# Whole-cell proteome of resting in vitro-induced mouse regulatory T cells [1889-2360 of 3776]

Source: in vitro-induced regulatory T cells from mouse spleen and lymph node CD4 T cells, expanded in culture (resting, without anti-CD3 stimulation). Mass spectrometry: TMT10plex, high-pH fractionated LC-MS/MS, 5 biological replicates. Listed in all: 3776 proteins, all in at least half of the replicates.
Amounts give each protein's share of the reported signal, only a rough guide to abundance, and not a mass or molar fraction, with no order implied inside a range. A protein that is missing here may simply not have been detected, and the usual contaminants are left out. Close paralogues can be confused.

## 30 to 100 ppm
- 1810009A15Rik – Uncharacterized protein C11orf98 homolog
- Aagab – Alpha- and gamma-adaptin-binding protein p34
- Aatf – Protein AATF
- Abcf3 – ATP-binding cassette sub-family F member 3
- Acaca – Acetyl-CoA carboxylase 1
- Acbd3 – Golgi resident protein GCP60
- Acot11 – Acyl-coenzyme A thioesterase 11
- Acot2 – Acyl-coenzyme A thioesterase 2, mitochondrial
- Actr3b – Actin-related protein 3B
- Acy1 – Aminoacylase-1
- Acyp1 – Acylphosphatase-1
- Ada – Adenosine deaminase
- Adgre5 – Adhesion G protein-coupled receptor E5
- Ago2 – Protein argonaute-2
- Ahdc1 – Transcription factor Gibbin
- Aimp2 – Aminoacyl tRNA synthase complex-interacting multifunctional protein 2
- Akt1 – RAC-alpha serine/threonine-protein kinase
- Akt3 – RAC-gamma serine/threonine-protein kinase
- Aldh4a1 – Delta-1-pyrroline-5-carboxylate dehydrogenase, mitochondrial
- Amdhd2 – N-acetylglucosamine-6-phosphate deacetylase
- Amfr – E3 ubiquitin-protein ligase AMFR
- Ampd2 – AMP deaminase 2
- Ankfy1 – Rabankyrin-5
- Ankrd17 – Ankyrin repeat domain-containing protein 17
- Anln – Anillin
- Ap1g1 – AP-1 complex subunit gamma-1
- Ap1m1/Ap1m2 – AP-1 complex subunit mu-1
- Aprt – Adenine phosphoribosyltransferase
- Araf – Serine/threonine-protein kinase A-Raf
- Arap1 – Arf-GAP with Rho-GAP domain, ANK repeat and PH domain-containing protein 1
- Arfgef2 – Brefeldin A-inhibited guanine nucleotide-exchange protein 2
- Arhgap12 – Rho GTPase-activating protein 12
- Arhgap17 – Rho GTPase-activating protein 17
- Arhgef18 – Rho guanine nucleotide exchange factor 18
- Arnt – Aryl hydrocarbon receptor nuclear translocator
- Ascc2 – Activating signal cointegrator 1 complex subunit 2
- Asl – Argininosuccinate lyase
- Asrgl1 – Isoaspartyl peptidase/L-asparaginase
- Atad2b – ATPase family, AAA domain containing 2B
- Atad5 – ATPase family AAA domain-containing protein 5
- Ate1 – Arginyl-tRNA--protein transferase 1
- Atf7ip – Activating transcription factor 7-interacting protein 1
- Atp13a1 – Endoplasmic reticulum transmembrane helix translocase
- Atp1b3 – Sodium/potassium-transporting ATPase subunit beta-3
- Atp5f1d – ATP synthase F(1) complex subunit delta, mitochondrial
- Atp5me – ATP synthase F(0) complex subunit e, mitochondrial
- Aup1 – Lipid droplet-regulating VLDL assembly factor AUP1
- B4galt1 – Beta-1,4-galactosyltransferase 1
- Bcap29 – B-cell receptor-associated protein 29
- Bcl2 – Apoptosis regulator Bcl-2
- Bles03 – UPF0696 protein C11orf68 homolog
- Blmh – Bleomycin hydrolase
- Bop1 – Ribosome biogenesis protein BOP1
- Braf – Serine/threonine-protein kinase B-raf
- Brd1 – Bromodomain-containing protein 1
- Brpf1 – Peregrin
- Bsg – Basigin
- Bud13 – BUD13 homolog
- Bud23 – 18S rRNA (guanine-N(7))-methyltransferase
- Bzw2 – eIF5-mimic protein 1
- C1qbp – Complement component 1 Q subcomponent-binding protein, mitochondrial
- Cacna1a – Voltage-dependent P/Q-type calcium channel subunit alpha-1A
- Cactin – Splicing factor Cactin
- Carm1 – Histone-arginine methyltransferase CARM1
- Caskin2 – Caskin-2
- Ccdc22 – Coiled-coil domain-containing protein 22
- Ccm2 – Cerebral cavernous malformations protein 2 homolog
- Cd2ap – CD2-associated protein
- Cd3d – T-cell surface glycoprotein CD3 delta chain
- Cd40 – Tumor necrosis factor receptor superfamily member 5
- Cd44 – CD44 antigen
- Cd47 – Leukocyte surface antigen CD47
- Cdk13 – Cyclin-dependent kinase 13
- Cdk4 – Cyclin-dependent kinase 4
- Cdk6 – Cyclin-dependent kinase 6
- Cep135 – Centrosomal protein of 135 kDa
- Cep170 – Centrosomal protein of 170 kDa
- Cep170b – Centrosomal protein of 170 kDa protein B
- Cfap20 – Cilia- and flagella-associated protein 20
- Cgas – Cyclic GMP-AMP synthase
- Chd3 – Chromodomain helicase DNA binding protein 3
- Chmp2b – Charged multivesicular body protein 2b
- Cisd2 – CDGSH iron-sulfur domain-containing protein 2
- Ciz1 – CDKN1A interacting zinc finger protein 1
- Ckb – Creatine kinase B-type
- Cnn3 – Calponin-3
- Cnot3 – CCR4-NOT transcription complex subunit 3
- Cntrl – Centriolin
- Cog1 – Conserved oligomeric Golgi complex subunit 1
- Colgalt1 – Procollagen galactosyltransferase 1
- Cops8 – COP9 signalosome complex subunit 8
- Copz1 – Coatomer subunit zeta-1
- Cpd – Carboxypeptidase D
- Creb1 – Cyclic AMP-responsive element-binding protein 1
- Csnk1g1 – Casein kinase I isoform gamma-1
- Csnk2a1 – Casein kinase II subunit alpha
- Ctps1 – CTP synthase 1
- Ctsc – Dipeptidyl peptidase 1
- Ctss – Cathepsin S
- Ctsw – Cathepsin W
- Cul1 – Cullin-1
- Cul2 – Cullin-2
- Cul3 – Cullin-3
- Cwf19l1 – CWF19-like protein 1
- Cwf19l2 – CWF19-like protein 2
- Cyb5a – Cytochrome b5
- Cybc1 – Cytochrome b-245 chaperone 1
- Ddx10 – Probable ATP-dependent RNA helicase DDX10
- Ddx24 – ATP-dependent RNA helicase DDX24
- Ddx49 – Probable ATP-dependent RNA helicase DDX49
- Ddx50 – ATP-dependent RNA helicase DDX50
- Ddx56 – Probable ATP-dependent RNA helicase DDX56
- Ddx6 – Probable ATP-dependent RNA helicase DDX6
- Dennd1b – DENN domain-containing protein 1B
- Dennd4a – DENN domain containing 4A
- Dffa – DNA fragmentation factor subunit alpha
- Dhrs1 – Dehydrogenase/reductase SDR family member 1
- Diaph1 – Protein diaphanous homolog 1
- Dnajc21 – DnaJ homolog subfamily C member 21
- Dock4 – Dedicator of cytokinesis protein 4
- Dok2 – Docking protein 2
- Ecpas – Proteasome adapter and scaffold protein ECM29
- Eefsec – Selenocysteine-specific elongation factor
- Efl1 – Elongation factor-like GTPase 1
- Eif2b3 – Translation initiation factor eIF2B subunit gamma
- Eif3l – Eukaryotic translation initiation factor 3 subunit L
- Eif4a2 – Eukaryotic initiation factor 4A-II
- Eif4g3 – Eukaryotic translation initiation factor 4 gamma 3
- Elac2 – Zinc phosphodiesterase ELAC protein 2
- Elp3 – Elongator complex protein 3
- Endod1 – Endonuclease domain-containing 1 protein
- Endog – Endonuclease G, mitochondrial
- Ep300 – Histone acetyltransferase p300
- Eps15 – Epidermal growth factor receptor substrate 15
- Eps15l1 – Epidermal growth factor receptor substrate 15-like 1
- Erap1 – Endoplasmic reticulum aminopeptidase 1
- Erc1 – ELKS/Rab6-interacting/CAST family member 1
- Exoc2 – Exocyst complex component 2
- Exoc5 – Exocyst complex component 5
- Exosc1 – Exosome complex component CSL4
- Fbxo38 – F-box only protein 38
- Fnbp4 – Formin-binding protein 4
- Fry – Protein furry homolog
- Fto – Alpha-ketoglutarate-dependent dioxygenase FTO
- Fubp3 – Far upstream element (FUSE) binding protein 3
- Fyttd1 – UAP56-interacting factor
- Gadd45gip1 – Large ribosomal subunit protein mL64
- Galns – N-acetylgalactosamine-6-sulfatase
- Gcat – 2-amino-3-ketobutyrate coenzyme A ligase, mitochondrial
- Gemin5 – Gem-associated protein 5
- Glmp – Glycosylated lysosomal membrane protein
- Glo1 – Lactoylglutathione lyase
- Glod4 – Glyoxalase domain-containing protein 4
- Gmeb2 – Glucocorticoid modulatory element-binding protein 2
- Gmfg – Glia maturation factor gamma
- Gnas – Guanine nucleotide-binding protein G(s) subunit alpha isoforms short
- Gnb1 – Guanine nucleotide-binding protein G(I)/G(S)/G(T) subunit beta-1
- Golga7 – Golgin subfamily A member 7
- Golgb1 – Golgin B1
- Gosr2 – Golgi SNAP receptor complex member 2
- Gpalpp1 – GPALPP motifs-containing protein 1
- Gsdmd – Gasdermin-D
- Gsr – Glutathione reductase, mitochondrial
- Gtf2e2 – General transcription factor IIE subunit 2
- Gzmc – Granzyme C
- H2-Q4 – Histocompatibility 2, Q region locus 4
- H2-T23 – H-2 class I histocompatibility antigen, D-37 alpha chain
- Habp4 – Intracellular hyaluronan-binding protein 4
- Hacd2 – Very-long-chain (3R)-3-hydroxyacyl-CoA dehydratase 2
- Heatr1 – HEAT repeat-containing protein 1
- Heatr3 – HEAT repeat-containing protein 3
- Helz2 – 3'-5' exoribonuclease HELZ2
- Hexim1 – Protein HEXIM1
- Hgs – Hepatocyte growth factor-regulated tyrosine kinase substrate
- Hpf1 – Histone PARylation factor 1
- Hsd17b8 – (3R)-3-hydroxyacyl-CoA dehydrogenase
- Iars2 – Isoleucine--tRNA ligase, mitochondrial
- Icam2 – Intercellular adhesion molecule 2
- Ice1 – Little elongation complex subunit 1
- Ikzf3 – Zinc finger protein Aiolos
- Ikzf4 – Zinc finger protein Eos
- Impa2 – Inositol monophosphatase 2
- Inpp4b – Type II inositol 3,4-bisphosphate 4-phosphatase
- IntS13 – Integrator complex subunit 13
- Irf4 – Interferon regulatory factor 4
- Isoc1 – Isochorismatase domain-containing protein 1
- Itpa – Inosine triphosphate pyrophosphatase
- Itpr2 – Inositol 1,4,5-trisphosphate-gated calcium channel ITPR2
- Itpr3 – Inositol 1,4,5-trisphosphate-gated calcium channel ITPR3
- Ivd – Isovaleryl-CoA dehydrogenase, mitochondrial
- Kif18b – Kinesin-like protein KIF18B
- Kif1c – Kinesin-like protein KIF1C
- Kif21b – Kinesin-like protein KIF21B
- Kif3b – Kinesin-like protein KIF3B
- Klhdc4 – Kelch domain-containing protein 4
- Krr1 – KRR1 small subunit processome component homolog
- Ktn1 – Kinectin
- Lama5 – Laminin subunit alpha-5
- Ldlrap1 – Low density lipoprotein receptor adapter protein 1
- Leng1 – Leukocyte receptor cluster member 1 homolog
- Lig3 – DNA ligase 3
- Lnpk – Endoplasmic reticulum junction formation protein lunapark
- Lrba – Lipopolysaccharide-responsive and beige-like anchor protein
- Lrig1 – Leucine-rich repeats and immunoglobulin-like domains protein 1
- Lsg1 – Large subunit GTPase 1 homolog
- Lsm12 – Protein LSM12
- Mad2l1 – Mitotic spindle assembly checkpoint protein MAD2A
- Man1a2 – Mannosyl-oligosaccharide 1,2-alpha-mannosidase IB
- Map3k2 – Mitogen-activated protein kinase kinase kinase 2
- Map4k1 – Mitogen-activated protein kinase kinase kinase kinase 1
- Mapk1 – Mitogen-activated protein kinase 1
- Mapk3 – Mitogen-activated protein kinase 3
- Mark3 – MAP/microtubule affinity-regulating kinase 3
- Mavs – Mitochondrial antiviral-signaling protein
- Max – Protein max
- Mbd1 – Methyl-CpG-binding domain protein 1
- Mdc1 – Mediator of DNA damage checkpoint protein 1
- Mdn1 – Midasin
- Mdp1 – Magnesium-dependent phosphatase 1
- Med12 – Mediator of RNA polymerase II transcription subunit 12
- Melk – Maternal embryonic leucine zipper kinase
- Mepce – 7SK snRNA methylphosphate capping enzyme
- Mink1 – Misshapen-like kinase 1
- Mlec – Malectin
- Mlh1 – DNA mismatch repair protein Mlh1
- Mob1a/Mob1b – MOB kinase activator 1A
- Mob3a – MOB kinase activator 3A
- Morc2a – ATPase MORC2A
- Mrpl15 – Large ribosomal subunit protein uL15m
- Mrpl32 – Large ribosomal subunit protein bL32m
- Mrpl40 – Large ribosomal subunit protein mL40
- Mrpl42 – Large ribosomal subunit protein mL42
- Mrpl44 – Large ribosomal subunit protein mL44
- Mrps21 – Small ribosomal subunit protein bS21m
- Mrps26 – Small ribosomal subunit protein mS26
- Mrps34 – Small ribosomal subunit protein mS34
- Mrps5 – Small ribosomal subunit protein uS5m
- Mrps9 – Small ribosomal subunit protein uS9m
- Mtf2 – Metal-response element-binding transcription factor 2
- Mtss1 – Protein MTSS 1
- Naa30 – N-alpha-acetyltransferase 30
- Nadk2 – NAD kinase 2, mitochondrial
- Nap1l1 – Nucleosome assembly protein 1-like 1
- Naxd – ATP-dependent (S)-NAD(P)H-hydrate dehydratase
- Nbas – Neuroblastoma amplified sequence
- Ncapg – Non-SMC condensin I complex, subunit G
- Ncaph – Condensin complex subunit 2
- Ncaph2 – Condensin-2 complex subunit H2
- Ncor2 – Nuclear receptor corepressor 2
- Ndufa2 – NADH dehydrogenase [ubiquinone] 1 alpha subcomplex subunit 2
- Ndufa6 – NADH dehydrogenase [ubiquinone] 1 alpha subcomplex subunit 6
- Ndufa7 – NADH dehydrogenase [ubiquinone] 1 alpha subcomplex subunit 7
- Ndufaf2 – NADH dehydrogenase [ubiquinone] 1 alpha subcomplex assembly factor 2
- Ndufs3 – NADH dehydrogenase [ubiquinone] iron-sulfur protein 3, mitochondrial
- Ndufs7 – NADH dehydrogenase [ubiquinone] iron-sulfur protein 7, mitochondrial
- Nelfe – Negative elongation factor E
- Nfkbib – NF-kappa-B inhibitor beta
- Nhlrc2 – NHL repeat-containing protein 2
- Nhp2 – H/ACA ribonucleoprotein complex subunit 2
- Nol9 – Polynucleotide 5'-hydroxyl-kinase NOL9
- Nop14 – Nucleolar protein 14
- Nop9 – Nucleolar protein 9
- Npepl1 – Probable aminopeptidase NPEPL1
- Nploc4 – Nuclear protein localization protein 4 homolog
- Nsd1 – Histone-lysine N-methyltransferase, H3 lysine-36 specific
- Nsun5 – 28S rRNA (cytosine-C(5))-methyltransferase
- Nt5c3b – 7-methylguanosine phosphate-specific 5'-nucleotidase
- Ntan1 – Protein N-terminal asparagine amidohydrolase
- Nubp1 – Cytosolic Fe-S cluster assembly factor NUBP1
- Nup160 – Nuclear pore complex protein Nup160
- Ogfod3 – 2-oxoglutarate and iron-dependent oxygenase domain-containing protein 3
- Ogt – UDP-N-acetylglucosamine--peptide N-acetylglucosaminyltransferase 110 kDa subunit
- Opa1 – Dynamin-like GTPase OPA1, mitochondrial
- Osbpl11 – Oxysterol-binding protein-related protein 11
- Ostf1 – Osteoclast-stimulating factor 1
- Otud5 – OTU domain-containing protein 5
- Oxr1 – Oxidation resistance protein 1
- P2rx7 – P2X purinoceptor 7
- Paf1 – RNA polymerase II-associated factor 1 homolog
- Pclaf – PCNA-associated factor
- Pcyt1a – Choline-phosphate cytidylyltransferase A
- Pdcd10 – Programmed cell death protein 10
- Pdcd5 – Programmed cell death protein 5
- Pdcl – Phosducin-like protein
- Pdhb – Pyruvate dehydrogenase E1 component subunit beta, mitochondrial
- Pfdn4 – Prefoldin subunit 4
- Pgp – Glycerol-3-phosphate phosphatase
- Phf14 – PHD finger protein 14
- Phf8 – Histone lysine demethylase PHF8
- Phip – PH-interacting protein
- Pin1 – Peptidyl-prolyl cis-trans isomerase NIMA-interacting 1
- Pin4 – Peptidyl-prolyl cis-trans isomerase NIMA-interacting 4
- Plekhg5 – Pleckstrin homology domain-containing family G member 5
- Plin3 – Perilipin-3
- Plrg1 – Pleiotropic regulator 1
- Pmm2/Pmm1 – Phosphomannomutase 2
- Pnisr – Arginine/serine-rich protein PNISR
- Pola1 – DNA polymerase alpha catalytic subunit
- Polr1a – DNA-directed RNA polymerase I subunit RPA1
- Polr2e – DNA-directed RNA polymerases I, II, and III subunit RPABC1
- Pom121 – Nuclear envelope pore membrane protein POM 121
- Ppat – Amidophosphoribosyltransferase
- Ppil2 – RING-type E3 ubiquitin-protein ligase PPIL2
- Ppm1a – Protein phosphatase 1A
- Ppp1cc – Serine/threonine-protein phosphatase PP1-gamma catalytic subunit
- Ppp1r11 – E3 ubiquitin-protein ligase PPP1R11
- Ppp1r8 – Nuclear inhibitor of protein phosphatase 1
- Ppp2r5a – Serine/threonine-protein phosphatase 2A 56 kDa regulatory subunit alpha isoform
- Ppp6r1 – Serine/threonine-protein phosphatase 6 regulatory subunit 1
- Prkdc – DNA-dependent protein kinase catalytic subunit
- Prr14 – Proline-rich protein 14
- Psd4 – PH and SEC7 domain-containing protein 4
- Ptpn18 – Tyrosine-protein phosphatase non-receptor type 18
- Ptpra – Receptor-type tyrosine-protein phosphatase
- Pum2 – Pumilio homolog 2
- Pum3 – Pumilio homolog 3
- Rab14 – Ras-related protein Rab-14
- Rab5a – Ras-related protein Rab-5A
- Rac1/Rac3 – Ras-related C3 botulinum toxin substrate 1
- Rad21 – Double-strand-break repair protein rad21 homolog
- Rad23b – UV excision repair protein RAD23 homolog B
- Ranbp9 – Ran-binding protein 9
- Rap1gds1 – Rap1 GTPase-GDP dissociation stimulator 1
- Rasa3 – Ras GTPase-activating protein 3
- Rasgrp2 – RAS guanyl-releasing protein 2
- Rbl2 – Retinoblastoma-like protein 2
- Rbm34 – RNA-binding protein 34
- Rc3h1 – Roquin-1
- Rfc3 – Replication factor C subunit 3
- Rfc4 – Replication factor C subunit 4
- Rfc5 – Replication factor C subunit 5
- Rftn1 – Raftlin
- Rfx5 – DNA-binding protein Rfx5
- Rgs3 – Regulator of G-protein signaling 3
- Rif1 – Telomere-associated protein RIF1
- Rin3 – Ras and Rab interactor 3
- Ripor2 – Rho family-interacting cell polarization regulator 2
- Rnaseh2b – Ribonuclease H2 subunit B
- Rnf114 – E3 ubiquitin-protein ligase RNF114
- Rnf31 – E3 ubiquitin-protein ligase RNF31
- Rnf6 – E3 ubiquitin-protein ligase RNF6
- Rngtt – mRNA-capping enzyme
- Rpf2 – Ribosome production factor 2 homolog
- Rprd1b – Regulation of nuclear pre-mRNA domain-containing protein 1B
- Rraga/Rragb – Ras-related GTP-binding protein A
- Rsrc2 – Arginine/serine-rich coiled-coil protein 2
- Rtf2 – Replication termination factor 2
- Rtn4 – Reticulon-4
- Sacs – Sacsin
- Scaf8 – SR-related and CTD-associated factor 8
- Scamp2 – Secretory carrier-associated membrane protein 2
- Scamp3 – Secretory carrier-associated membrane protein 3
- Scrib – Protein scribble homolog
- Sec23a – Protein transport protein Sec23A
- Sec23ip – SEC23-interacting protein
- Sec62 – Translocation protein SEC62
- Senp1 – Sentrin-specific protease 1
- Sfn – 14-3-3 protein sigma
- Sfr1 – Swi5-dependent recombination DNA repair protein 1 homolog
- Sh3glb1 – Endophilin-B1
- Sirt7 – NAD-dependent protein deacetylase sirtuin-7
- Skap1 – Src kinase-associated phosphoprotein 1
- Skp1 – S-phase kinase-associated protein 1
- Slbp – Histone RNA hairpin-binding protein
- Slc25a1 – Tricarboxylate transport protein, mitochondrial
- Slc25a22 – Mitochondrial glutamate carrier 1
- Slc2a1 – Solute carrier family 2, facilitated glucose transporter member 1
- Slirp – SRA stem-loop-interacting RNA-binding protein, mitochondrial
- Smarcd1 – SWI/SNF-related matrix-associated actin-dependent regulator of chromatin subfamily D member 1
- Smc5 – Structural maintenance of chromosomes protein 5
- Smg9 – Nonsense-mediated mRNA decay factor SMG9
- Sms – Spermine synthase
- Snupn – Snurportin-1
- Snx1 – Sorting nexin-1
- Snx27 – Sorting nexin-27
- Snx5 – Sorting nexin-5
- Spart – Spartin
- Specc1 – Cytospin-B
- Srgap2 – SLIT-ROBO Rho GTPase-activating protein 2
- Srp72 – Signal recognition particle subunit SRP72
- Srpk1 – SRSF protein kinase 1
- Srsf11 – Serine and arginine-rich splicing factor 11
- Ssr3 – Translocon-associated protein subunit gamma
- St8sia1 – Alpha-N-acetylneuraminide alpha-2,8-sialyltransferase
- Stau1 – Double-stranded RNA-binding protein Staufen homolog 1
- Strap – Serine-threonine kinase receptor-associated protein
- Strbp – Spermatid perinuclear RNA-binding protein
- Suclg2 – Succinate--CoA ligase [GDP-forming] subunit beta, mitochondrial
- Suox – Sulfite oxidase, mitochondrial
- Suv39h1 – Histone-lysine N-methyltransferase SUV39H1
- Syne3 – Nesprin-3
- Syngr2 – Synaptogyrin-2
- Synj1 – Synaptojanin-1
- Tab2 – TGF-beta-activated kinase 1 and MAP3K7-binding protein 2
- Taf6 – Transcription initiation factor TFIID subunit 6
- Taf6l – TAF6-like RNA polymerase II p300/CBP-associated factor-associated factor 65 kDa subunit 6L
- Taf9 – Transcription initiation factor TFIID subunit 9
- Tapbpl – Tapasin-related protein
- Tbc1d10a – TBC1 domain family member 10A
- Thoc5 – THO complex subunit 5 homolog
- Thyn1 – Thymocyte nuclear protein 1
- Timeless – Protein timeless homolog
- Timm44 – Mitochondrial import inner membrane translocase subunit TIM44
- Tmc6 – Transmembrane channel-like protein 6
- Tmc8 – Transmembrane channel-like protein 8
- Tmem11 – Transmembrane protein 11, mitochondrial
- Tmem43 – Transmembrane protein 43
- Tmf1 – TATA element modulatory factor
- Tmx3 – Protein disulfide-isomerase TMX3
- Tnfrsf18 – Tumor necrosis factor receptor superfamily member 18
- Tnfrsf1b – Tumor necrosis factor receptor superfamily member 1B
- Tnpo3 – Transportin-3
- Tor1aip1 – Torsin-1A-interacting protein 1
- Tp53bp1 – TP53-binding protein 1
- Tpd52l2 – Tumor protein D54
- Tprn – Taperin
- Trabd – TraB domain-containing protein
- Trappc3 – Trafficking protein particle complex subunit 3
- Trappc5 – Trafficking protein particle complex subunit 5
- Trappc9 – Trafficking protein particle complex subunit 9
- Trim14 – Tripartite motif-containing protein 14
- Tsc2 – Tuberin
- Tsr1 – Pre-rRNA-processing protein TSR1 homolog
- Ttc4 – Tetratricopeptide repeat protein 4
- Tut1 – Speckle targeted PIP5K1A-regulated poly(A) polymerase
- Tut7 – Terminal uridylyltransferase 7
- Twf1 – Twinfilin-1
- Txndc17 – Thioredoxin domain-containing protein 17
- Uba7 – Ubiquitin-like modifier-activating enzyme 7
- Ubac2 – Ubiquitin-associated domain-containing protein 2
- Ubap2 – Ubiquitin-associated protein 2
- Ube2d3 – Ubiquitin-conjugating enzyme E2 D3
- Ube2i – SUMO-conjugating enzyme UBC9
- Ube2v1 – Ubiquitin-conjugating enzyme E2 variant 1
- Ubr7 – Putative E3 ubiquitin-protein ligase UBR7
- Ubxn7 – UBX domain-containing protein 7
- Ufc1 – Ubiquitin-fold modifier-conjugating enzyme 1
- Ufd1 – Ubiquitin recognition factor in ER-associated degradation protein 1
- Uhrf2 – E3 ubiquitin-protein ligase UHRF2
- Unc45a – Protein unc-45 homolog A
- Uqcrfs1 – Cytochrome b-c1 complex subunit Rieske, mitochondrial
- Uqcrh – Cytochrome b-c1 complex subunit 6, mitochondrial
- Usp16 – Ubiquitin carboxyl-terminal hydrolase 16
- Usp24 – Ubiquitin carboxyl-terminal hydrolase 24
- Usp8 – Ubiquitin carboxyl-terminal hydrolase 8
- Utp11 – Probable U3 small nucleolar RNA-associated protein 11
- Vamp3 – Vesicle-associated membrane protein 3
- Vdac3 – Non-selective voltage-gated ion channel VDAC3
- Vps16/Kazn – Vacuolar protein sorting-associated protein 16 homolog
- Vps26b – Vacuolar protein sorting-associated protein 26B
- Vrk3 – Serine/threonine-protein kinase VRK3
- Wapl – Wings apart-like protein homolog
- Washc1 – WASH complex subunit 1
- Washc2 – WASH complex subunit 2
- Wdhd1 – WD repeat and HMG-box DNA-binding protein 1
- Wdr18 – WD repeat-containing protein 18
- Wdr74 – WD repeat-containing protein 74
- Wdr75 – WD repeat-containing protein 75
- Wdr77 – Methylosome protein WDR77
- Wdr81 – WD repeat-containing protein 81
- Wdr82 – WD repeat-containing protein 82
- Wiz – Protein Wiz
- Yy1 – Transcriptional repressor protein YY1
- Zcchc9 – Zinc finger CCHC domain-containing protein 9
- Zdhhc18 – Palmitoyltransferase ZDHHC18
- Zfyve26 – Zinc finger FYVE domain-containing protein 26
- Zmiz2/Zmiz1 – Zinc finger MIZ domain-containing protein 2
- Zmym2 – Zinc finger MYM-type protein 2
- Znf207 – BUB3-interacting and GLEBS motif-containing protein ZNF207
- Znf512 – Zinc finger protein 512
- Znf592 – Zinc finger protein 592
- Znf771 – Zinc finger protein 771